## Arabidopsis thaliana MJK13.11 AT3g15450/MJK13_11

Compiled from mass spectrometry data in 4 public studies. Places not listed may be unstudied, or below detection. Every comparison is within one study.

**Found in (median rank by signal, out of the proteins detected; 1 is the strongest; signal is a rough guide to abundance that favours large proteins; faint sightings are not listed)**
- seed	#4600 of 7800 (1 study)
- whole plant	#7000 of 10000 (1 study)

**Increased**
- var1-1 mutant vs wild type, under cold stress at 12 °C, in whole Arabidopsis thaliana plants: 7x (n=3)

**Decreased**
- lincomycin vs untreated, in Col-0, in 6-day-old Arabidopsis thaliana Col-0 seedlings: 1.7x (n=3)